Title: GH20226p (ORE-8) in Drosophila melanogaster [Q7K3Q2]

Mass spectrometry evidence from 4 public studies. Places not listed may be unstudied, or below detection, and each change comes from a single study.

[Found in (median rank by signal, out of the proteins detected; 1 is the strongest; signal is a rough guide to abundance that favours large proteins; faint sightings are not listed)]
  prepupa [no. 4700 of 6900 (1 study)]

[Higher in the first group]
  P. entomophila infection (16 h) vs uninfected — dissected guts of adult male Drosophila melanogaster — 2.2x (n=5)

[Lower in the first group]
  P. entomophila infection (16 h) vs uninfected — dissected guts of adult female Drosophila melanogaster — 1.8x (n=5)
  salm knockdown vs wild type — indirect flight muscles of adult Drosophila melanogaster — 1.9x (n=2)
  0 h RPF vs -4 h RPF — midguts of w1118 Drosophila melanogaster animals — quantified only in -4 h RPF (n=4)